FRK2 (Fructokinase-2), Oryza sativa [Q0J8G4]

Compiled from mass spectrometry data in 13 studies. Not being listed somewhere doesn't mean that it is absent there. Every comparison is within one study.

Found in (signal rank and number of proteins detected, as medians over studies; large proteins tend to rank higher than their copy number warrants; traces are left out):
* shoot (Oryza sativa with Rhizoctonia solani) [no. 11 of 4300 (1 study)]
* shoot [no. 12 of 4300 (1 study)]
* seedling [no. 44 of 4200 (1 study)]
* anther [no. 42 of 1700 (1 study)]
* leaf [no. 130 of 4500 (8 studies, middle half 70 to 240)]
* seed [no. 250 of 6000 (1 study)]
* leaf (Oryza sativa with Magnaporthe oryzae) [no. 230 of 2300 (1 study)]
* leaf (Oryza sativa with Schizotetranychus oryzae) [no. 140 of 510 (1 study)]
* cultured cells [no. 770 of 1900 (1 study)]

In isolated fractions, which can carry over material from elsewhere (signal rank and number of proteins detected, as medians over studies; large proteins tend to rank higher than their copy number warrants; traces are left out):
* shoot, extracellular vesicles [no. 96 of 3900 (1 study)]
* shoot, extracellular vesicles (Oryza sativa with Rhizoctonia solani) [no. 130 of 3300 (1 study)]
* mature grain, starch granules [no. 350 of 1200 (1 study)]

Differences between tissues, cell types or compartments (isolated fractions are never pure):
* seed vs leaf — Oryza sativa — 4.1x lower (n=3)